RWD domain-containing protein 4 (Rwdd4) in Rattus norvegicus

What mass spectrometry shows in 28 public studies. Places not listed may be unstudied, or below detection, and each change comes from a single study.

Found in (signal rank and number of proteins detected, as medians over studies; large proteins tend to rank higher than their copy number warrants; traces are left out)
* INS-1 832/13 cells | rank 1300 of 3200 (1 study)
* heart primordium | rank 2000 of 7200 (1 study)
* primitive heart tube | rank 2000 of 7100 (1 study)
* RCS cells | rank 1500 of 3400 (1 study)
* INS-1 cells | rank 2100 of 5000 (1 study)
* INS-1E cells | rank 3000 of 10000 (1 study)
* kidney | rank 2600 of 7300 (3 studies, 2600 to 3900)
* PC12 cells | rank 2000 of 3600 (3 studies, 1100 to 2100)
* heart left ventricle | rank 2200 of 3900 (1 study)
* cerebral cortex | rank 2200 of 3900 (1 study)
* submandibular gland | rank 2400 of 4700 (1 study)
* heart | rank 2500 of 4600 (3 studies, 540 to 2800)
* cardiomyocytes | rank 2700 of 4700 (2 studies, 1900 to 3400)
* testis | rank 3100 of 5600 (1 study)
* neurointermediate lobe of pituitary | rank 3500 of 7000 (1 study)
* spinal cord | rank 3200 of 5500 (2 studies, 2500 to 3900)
* NR8383 cells | rank 3400 of 6000 (1 study)
* kidney tubules | rank 3400 of 5900 (1 study)
* hippocampus | rank 4200 of 8500 (2 studies, 4200 to 4300)
* medial prefrontal cortex | rank 3100 of 4500 (1 study)
* cultured neuronal cells | rank 3800 of 6300 (1 study)
* bone marrow mesenchymal stromal cells | rank 4300 of 7300 (1 study)

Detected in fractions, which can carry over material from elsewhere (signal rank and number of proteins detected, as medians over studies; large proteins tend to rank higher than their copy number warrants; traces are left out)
* INS-1E cells, cytoplasm | rank 1500 of 6800 (1 study)

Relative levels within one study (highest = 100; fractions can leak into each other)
* fractions of INS-1E cells: cytoplasm 100, whole 32, membranes 9, nucleus 3

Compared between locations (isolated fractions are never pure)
* cytoplasm vs total lysate — Rattus norvegicus INS-1E cells — 2.1x higher (n=3)
* membrane fraction vs total lysate — Rattus norvegicus INS-1E cells — 3.9x lower (n=3)
* nucleus vs total lysate — Rattus norvegicus INS-1E cells — 11x lower (n=3)
* lung vs kidney — Rattus norvegicus — 2.9x lower (n=4)